## WRAP73 WD repeat-containing protein WRAP73 in Homo sapiens

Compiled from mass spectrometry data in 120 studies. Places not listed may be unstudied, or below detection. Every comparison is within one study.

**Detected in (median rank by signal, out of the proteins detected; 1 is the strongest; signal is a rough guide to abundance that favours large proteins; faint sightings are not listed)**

* blood serum	#240 of 460 (3 studies, 190 to 320)
* 1321N1 cells	#3200 of 11000 (1 study)
* sperm	#3000 of 6800 (2 studies, 2600 to 3300)
* Flp-In T-REx 293 cells	#3300 of 8300 (1 study)
* LP-1 cells	#3300 of 8100 (1 study)
* A2780 cells	#3300 of 7300 (1 study)
* D283 Med cells	#3700 of 9600 (1 study)
* cancer-associated fibroblasts	#3100 of 6400 (1 study)
* OPM-2 cells	#3600 of 8100 (1 study)
* T-REx-293 cells	#3900 of 8900 (1 study)
* CD34+ hematopoietic stem/progenitor cells	#3500 of 7000 (1 study)
* germinal vesicle oocytes	#3300 of 6000 (1 study)
* OV81.2 cells	#3800 of 7200 (1 study)
* MIA PaCa-2 cells	#3300 of 5200 (1 study)
* COR-L24 cells	#4200 of 8500 (1 study)
* iPSC-derived macrophages	#4500 of 9100 (1 study)
* A549 cells	#4500 of 8600 (2 studies, 3200 to 5700)
* lymphoma cell lines	#4700 of 9100 (1 study)
* KM12SM cells	#4100 of 6700 (1 study)
* MDA-MB-231 cells	#4800 of 9400 (1 study)
* K029A cells	#4000 of 6300 (1 study)
* K562 cells	#4400 of 7300 (7 studies, 3100 to 4800)
* MDA-MB-468 cells	#5300 of 11000 (1 study)
* Flp-In 293 cells	#4500 of 7700 (1 study)
* A375 cells	#4800 of 8500 (2 studies, 4400 to 5200)
* Jurkat cells	#4600 of 7700 (1 study)
* HAP1 cells	#4900 of 8600 (3 studies, 4600 to 5600)
* HEK293 Flp-In cells	#4900 of 8400 (1 study)
* HCT116 cells	#4900 of 8500 (6 studies, 3300 to 5700)
* HEK293 cells	#4800 of 7900 (12 studies, middle half 4100 to 5600)
* MOLT-4 cells	#4200 of 6100 (1 study)
* HEK293T cells	#4600 of 7300 (8 studies, middle half 3300 to 4900)
* H460 cells	#4300 of 6500 (1 study)
* iPSC-derived dopaminergic neurons	#5100 of 8800 (1 study)
* MEG-01 cells	#4700 of 7400 (1 study)
* NCI-H660 cells	#5300 of 9500 (1 study)
* induced pluripotent stem cells	#4900 of 8000 (3 studies, 3300 to 5500)
* HMy2.C1R cells	#4800 of 7700 (1 study)
* SNU-C5 cells (Homo sapiens with Escherichia coli)	#5300 of 9100 (1 study)
* SNU-C5 cells	#5000 of 8000 (1 study)
* PANC-1 cells	#5100 of 8200 (2 studies, 4200 to 6000)
* MFM223 and MDA-MB-231 cells	#4700 of 6900 (1 study)
* RC-K8 cells	#5000 of 7800 (1 study)
* KM12C cells	#4700 of 6800 (1 study)
* PC-3 cells	#5400 of 9000 (1 study)
* KM12 cells	#4700 of 6700 (1 study)
* SW480 cells	#5100 of 8000 (2 studies, 4700 to 5600)
* SW1463 cells	#5400 of 8600 (1 study)
* SK-MEL-28 cells	#6100 of 11000 (1 study)
* SH-SY5Y cells	#5500 of 8900 (6 studies, 2500 to 6300)
* LNCaP cells	#5500 of 8800 (1 study)
* HepG2 cells	#5300 of 8200 (1 study)
* U2OS cells	#5400 of 8300 (2 studies, 5300 to 5500)
* OVCAR-3 cells	#5500 of 8700 (2 studies, 4600 to 6500)
* HT-1080 cells	#5600 of 8200 (1 study)
* DLD-1 cells	#6300 of 9300 (2 studies, 5800 to 6800)
* LS180 cells	#6900 of 11000 (1 study)
* Merkel cell carcinoma xenograft tumor (Homo sapiens with Mus musculus)	#7400 of 11000 (1 study)
* Huh7 cells	#7600 of 11000 (1 study)
* iPSC-derived cardiomyocytes	#7700 of 11000 (1 study)

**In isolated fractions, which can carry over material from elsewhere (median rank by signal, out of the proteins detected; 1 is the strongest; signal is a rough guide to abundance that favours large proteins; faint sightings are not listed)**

* KE-37 cells, centrosomes	#520 of 3000 (1 study)

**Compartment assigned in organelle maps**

* centrosome	HEK293 cells
* cytosol, including cytoskeleton	HCC827 cells, NCI-H322 cells
* nucleus (UniProt gives cytoplasm and cytoskeleton)	U2OS cells

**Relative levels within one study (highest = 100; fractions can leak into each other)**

* COR-L24 cells 100, KYSE-270 cells 17, SU.86.86 cells 7
* K562 cells 100, MOLM-16 cells 77, NOMO-1 cells 29

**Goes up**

* human induced pluripotent stem cells 201B7 vs human dermal fibroblasts HDF1388 in culture | iPSC 201B7 vs parental dermal fibroblasts | 1.9× (n=3)
* human K562 chronic myeloid leukemia cells and their imatinib-resistant derivative ImR | imatinib-resistant ImR vs parental K562, both drug-free | 1.7× (n=4)

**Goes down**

* human A375 melanoma cells | riboflavin-deficient vs 1 µM riboflavin medium, 144 h | 1.5× (n=5)
* human A375 melanoma cells | CR-1-31-B (10 nM, 36 h) vs DMSO | 2.4× (n=4)
* BRAF-inhibitor-resistant human A375R melanoma cells selected with PLX4032 | CR-1-31-B (10 nM, 36 h) vs DMSO | 3.7× (n=4)
* human A431 epidermoid carcinoma cells | gefitinib (48 h) vs untreated, both with control siRNA | 1.5× (n=3)
* adrenal gland tissue from children | adrenocortical tumour vs normal adrenal tissue | 1.6× (n=32)
* primary B cells isolated from human peripheral blood and cultured | EBV infection (4 days) vs uninfected | 1.9× (n=3)
* primary B cells isolated from human peripheral blood and cultured | EBV infection (7 days) vs uninfected | 2× (n=3)
* primary B cells isolated from human peripheral blood and cultured | EBV infection (14 days) vs uninfected | 2.2× (n=3)
* primary B cells isolated from human peripheral blood and cultured | EBV infection (28 days) vs uninfected | 2.9× (n=3)
* human BT474 breast cancer cells | 20 µM E2 vs untreated | 1.6× (n=4)
* laser-microdissected epithelial cells from human fallopian tube lesions and high-grade serous carcinoma | STIL vs FOXJ1-negative epithelium | 2.1× (n=8)
* laser-microdissected epithelial cells from human fallopian tube lesions and high-grade serous carcinoma | p53 signature vs FOXJ1-negative epithelium | 2.8× (n=5)
* laser-microdissected epithelial cells from human fallopian tube lesions and high-grade serous carcinoma | invasive carcinoma vs FOXJ1-negative epithelium | 1.6× (n=6)
* human HCC827 lung adenocarcinoma cells | gefitinib-resistant HCC827/GR vs parental HCC827 | 2.2× (n=3)
* human HEK293 cells | BI03058451 (1 µM, 24 h) vs DMSO | 1.7× (n=3)
* human HEK293 cells | cycloheximide (100 µg/ml, 24 h) vs DMSO | 1.5× (n=3)
* human HEK293 cells | CC-885 (1 µM, 24 h) vs DMSO | 1.6× (n=3)
* human HepG2 hepatoma cells | diclofenac vs DMSO vehicle | 1.8× (n=3)
* human HT29 colorectal cancer cells | PHD2 and GSTP1 double knockout vs control | 2× (n=3)
* proliferative early-passage human IMR90 lung fibroblasts | DMAG-17 (3 days) vs untreated | 1.7× (n=3)
* proliferative early-passage human IMR90 lung fibroblasts | serum starvation (0.01% FBS, 1 day) vs complete medium | 2.6× (n=3)
* H9 human embryonic stem cells differentiating into induced neurons by NGN2 induction | day 4 vs day 0 of neuronal differentiation | 1.5× (n=2)
* H9 human embryonic stem cells differentiating into induced neurons by NGN2 induction | day 6 vs day 0 of neuronal differentiation | 1.5× (n=2)
* H9 human embryonic stem cells differentiating into induced neurons by NGN2 induction | day 8 vs day 0 of neuronal differentiation | 1.5× (n=2)
* H9 human embryonic stem cells differentiating into induced neurons by NGN2 induction | day 10 vs day 0 of neuronal differentiation | 1.8× (n=2)
* H9 human embryonic stem cells differentiating into induced neurons by NGN2 induction | day 12 vs day 0 of neuronal differentiation | 1.5× (n=2)
* human KOLF2.1J iPSCs differentiated into neurons in culture | day 7 of neuronal differentiation vs undifferentiated iPSCs | quantified only in day 0 (n=5)
* human KOLF2.1J iPSCs differentiated into neurons in culture | day 10 of neuronal differentiation vs undifferentiated iPSCs | quantified only in day 0 (n=5)
* human KOLF2.1J iPSCs differentiated into neurons in culture | day 14 of neuronal differentiation vs undifferentiated iPSCs | quantified only in day 0 (n=5)
* human KOLF2.1J iPSCs differentiated into neurons in culture | day 21 of neuronal differentiation vs undifferentiated iPSCs | quantified only in day 0 (n=5)
* human KOLF2.1J iPSCs differentiated into neurons in culture | day 28 of neuronal differentiation vs undifferentiated iPSCs | quantified only in day 0 (n=5)
* human Ff-I01 iPSCs differentiated into hepatocyte-like cells in 2D culture | day 7 of differentiation vs day 0 iPSCs | 1.7× (n=3)
* human Ff-I01 iPSCs differentiated into hepatocyte-like cells in 2D culture | day 9 of differentiation vs day 0 iPSCs | 1.8× (n=3)
* human Ff-I01 iPSCs differentiated into hepatocyte-like cells in 2D culture | day 11 of differentiation vs day 0 iPSCs | 2.4× (n=3)
* human Ff-I01 iPSCs differentiated into hepatocyte-like cells in 2D culture | day 13 of differentiation vs day 0 iPSCs | 4.4× (n=3); this study has 2 more such comparisons
* human K029A melanoma cells | pitavastatin (24 h) vs DMSO, in BRAF-inhibitor resistant cells | 1.3× (n=3)
* chronically BRAF-inhibitor adapted human K029A melanoma cells | pitavastatin (24 h) vs DMSO, in LacZ-expressing cells | 1.4× (n=3)
* human LNCaP cells grown in charcoal-stripped serum medium | 10 nM R1881 vs ethanol vehicle | 1.5× (n=3)
* human LNCaP cells | compound T (48 h) vs DMSO | 2.1× (n=3)
* human MDA-MB-231 breast cancer cells | palbociclib (7 days) vs DMSO, in serum-containing medium | 1.6× (n=2)
* human MDA-MB-231 breast cancer cells | palbociclib (7 days) vs DMSO, serum-free medium for the last 24 h | 1.6× (n=3)
* human MV4-11 leukemia cells | PROTAC 5a1 plus PROTAC 43 (100 nM each, 5 h) vs DMSO | 1.7× (n=4)
* human NCI-H1944 lung adenocarcinoma cells | IFN-γ (48 h) vs no IFN-γ, both with negative control siRNA | 1.3× (n=3)
* human pancreatic ductal adenocarcinoma cells | JWJ-01-306 (5 days) vs DMSO | 3.9× (n=3)
* pancreatic cells differentiated in vitro from human embryonic stem cell line HUES8 | day 59 duct-like organoids vs day 13 pancreatic progenitors | 1.5× (n=3)
* human PaTu-8902 pancreatic cancer cells | 500 nM brequinar (7 days) vs DMSO | 1.3× (n=3)
* human PaTu-8902 pancreatic cancer cells | 5 uM brequinar (7 days) vs DMSO | 1.5× (n=3)
* human PC3 cells | compound T (48 h) vs DMSO | 2.3× (n=3)
* in vitro differentiated human SGBS adipocytes | 10 µM TBBPS vs DMSO (8 days) | 2.1× (n=4)
* human SH-SY5Y neuroblastoma cells | differentiation for 10 days vs undifferentiated, wild type | 2.9× (n=3)
* human SW620 colorectal adenocarcinoma cells vs human SW480 colorectal adenocarcinoma cells | SW620 vs SW480 cells | 1.4× (n=3)
* human U251 glioblastoma cells under continuous temozolomide treatment | temozolomide for 10 days vs untreated | 1.5× (n=5)

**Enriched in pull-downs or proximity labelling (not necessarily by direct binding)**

* streptavidin pull-downs of biotinylated proteins from human cells with doxycycline-inducible TurboID fusions | RAF1 catalytic domain-TurboID vs GFP-TurboID, both in full medium | quantified only in CAT full medium (n=3)
* anti-GFP pull-downs from human HEK293 cells | GFP-NRBP1 pull-down vs wild-type cells (no GFP), both treated with 0.5 M sorbitol for 30 min | 2.5× (n=5, technical repeats)
* GFP-Trap pull-downs from human HEK293 cells overexpressing EGFP-tagged constructs | EGFP-MAST1 truncation mast27 pull-down vs EGFP alone | quantified only in MAST1 trunc 27 (n=3)
* GFP-Trap pull-downs from human HEK293 cells overexpressing EGFP-tagged constructs | EGFP-MAST1 truncation mast116 pull-down vs EGFP alone | quantified only in MAST1 trunc 116 (n=3)
* GFP-Trap pull-downs from human HEK293 cells overexpressing EGFP-tagged constructs | EGFP-MAST1 truncation mast168 pull-down vs EGFP alone | quantified only in MAST1 trunc 168 (n=3)
* Af1521 macrodomain pull-downs from human HEK293T cells expressing YFP-PARP14 vs empty control-bead pull-downs from human HEK293T cells expressing YFP-PARP14 | Af1521 beads vs empty beads, with macrodomain 1 mutant PARP14 expressed | 2.2× (n=5, technical repeats)
* anti-FLAG pull-downs from human HEK293T cells | Flag-YTHDC1 pull-down vs empty vector pull-down | quantified only in YTHDC1 WT (n=3)

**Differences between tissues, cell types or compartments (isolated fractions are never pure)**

* Homo sapiens | cancer-associated fibroblasts vs cancer cell lines | 4.1× higher (n=3)